VPS54 (Vacuolar protein sorting-associated protein 54) in Saccharomyces cerevisiae [Q12071]

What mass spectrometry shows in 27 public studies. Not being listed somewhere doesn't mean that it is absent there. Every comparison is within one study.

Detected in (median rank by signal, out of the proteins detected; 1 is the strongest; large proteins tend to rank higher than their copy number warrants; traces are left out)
  cultured cells | #2200 of 3900 (22 studies, middle half 1900 to 2500)

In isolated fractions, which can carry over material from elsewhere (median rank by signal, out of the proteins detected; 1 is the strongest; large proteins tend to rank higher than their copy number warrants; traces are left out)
  cultured cells, 24,000 g pellet | #980 of 3400 (1 study)
  cultured cells, crude membranes | #1000 of 3500 (1 study)

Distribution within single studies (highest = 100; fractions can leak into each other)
  fractions of cultured cells: 24,000 g pellet 100, 12,000 g pellet 91, 78,000 g pellet 68, 6,000 g pellet 34, down to 1,000 g pellet 2

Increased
  whole-cell homogenate of Saccharomyces cerevisiae (strain SSY122) cells grown in SCD medium; 8 mM DTT (2 h) vs untreated: 1.8× (n=3)
  whole-cell homogenate of Saccharomyces cerevisiae (strain SSY122) cells grown in SCD medium; 2 ug/ml tunicamycin (3 h) vs untreated: 1.6× (n=3)

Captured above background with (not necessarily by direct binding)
  streptavidin pull-downs of desthiobiotin-labeled proteins from Saccharomyces cerevisiae cells; DestniID-Odc1 proximity labeling vs empty-vector control: quantified only in DestniID-Odc1 (n=3)

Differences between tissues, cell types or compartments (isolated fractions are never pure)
  Saccharomyces cerevisiae cells expressing Elo3 bait grown in SCD complete medium; Elo3-isolated ER membranes vs whole cell lysate: 3.3× higher (n=3)
  Saccharomyces cerevisiae cells expressing Rtn1 bait grown in SCD complete medium; Rtn1-isolated ER membranes vs whole cell lysate: 3.3× higher (n=3)

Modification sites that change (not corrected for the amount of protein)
  S29 phosphorylation (Q12071): Saccharomyces cerevisiae cells grown in SD medium; 8 days of starvation vs exponential growth, both untreated: 2.4× lower (n=3)
  S66 phosphorylation (Q12071): Saccharomyces cerevisiae cells grown in synthetic dextrose complete medium; rapamycin for 1 h vs untreated, in npr1 deletion cells: 2.6× lower (n=3)
  S66 phosphorylation (Q12071): Saccharomyces cerevisiae wild-type cells grown in synthetic dextrose complete medium; nitrogen starvation vs exponential growth, wild type: 1.7× lower (n=6)
  S66 phosphorylation (Q12071): Saccharomyces cerevisiae BY4741 cells; starvation vs exponential growth: 9.2× lower (n=2)
  S69 phosphorylation (Q12071): Saccharomyces cerevisiae cells grown in synthetic dextrose complete medium; rapamycin for 1 h vs untreated, in npr1 deletion cells: 1.5× higher (n=3)
  S69 phosphorylation (Q12071): Saccharomyces cerevisiae cells grown in SD medium; 8 days of starvation vs exponential growth, both untreated: 17× lower (n=3)
  S69 phosphorylation (Q12071): Saccharomyces cerevisiae wild-type cells grown in synthetic dextrose complete medium; nitrogen starvation vs exponential growth, wild type: 1.6× higher (n=6)
  S69 and/or S72 phosphorylation (Q12071): Saccharomyces cerevisiae BY4741 cells; starvation vs exponential growth: 3.8× lower (n=2)
  S72 phosphorylation (Q12071): Saccharomyces cerevisiae cells grown in synthetic dextrose complete medium; rapamycin for 1 h vs untreated, in npr1 deletion cells: 1.8× higher (n=3)
  S72 phosphorylation (Q12071): Saccharomyces cerevisiae wild-type cells grown in synthetic dextrose complete medium; nitrogen starvation vs exponential growth, wild type: 1.8× higher (n=6)
  S85 phosphorylation (Q12071): Saccharomyces cerevisiae BY4741 cells; starvation vs exponential growth: 2.1× higher (n=2)
  S89 phosphorylation (Q12071): Saccharomyces cerevisiae wild-type cells grown in synthetic dextrose complete medium; nitrogen starvation vs exponential growth, wild type: 9.9× higher (n=6)
  T6 phosphorylation (Q12071): Saccharomyces cerevisiae wild-type cells grown in synthetic dextrose complete medium; nitrogen starvation vs exponential growth, wild type: 2.6× lower (n=6)